## Small molecules identified in human saliva by reversed-phase LC-MS/MS

Whole human saliva was collected at several time points, some before and some after tooth brushing. It was extracted with methanol and analysed by reversed-phase liquid chromatography with tandem mass spectrometry in positive ion mode. Compounds were named by matching fragment spectra to reference libraries, so the list covers only molecules with library matches.

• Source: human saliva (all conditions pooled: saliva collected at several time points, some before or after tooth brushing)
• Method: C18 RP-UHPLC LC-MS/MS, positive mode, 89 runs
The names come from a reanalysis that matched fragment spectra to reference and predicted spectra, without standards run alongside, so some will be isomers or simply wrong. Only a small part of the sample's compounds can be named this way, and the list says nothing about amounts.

molecule,runs identified in
Tyrosine,89/89
Uric acid,83/89
Theobromine,75/89
Tryptophan,72/89
Tyrosyl-proline,71/89
Urocanic acid,35/89
Valylproline,16/89
Piperine,14/89
pyroGlu-Pro,10/89
N1-Methyl-2-pyridone-5-carboxamide,6/89
N-Caffeoyltryptophan,5/89

Alongside aromatic amino acids and proline-containing dipeptides, which are likely products of protein breakdown in the mouth, the list includes uric acid, an end product of purine breakdown and a major salivary antioxidant. Several compounds come from food: theobromine from cocoa or tea, piperine from black pepper and N-caffeoyltryptophan, which is associated with coffee. N1-methyl-2-pyridone-5-carboxamide is a normal breakdown product of niacin. Saliva was taken at several time points, so many runs are repeat samples from the same donors rather than from separate individuals.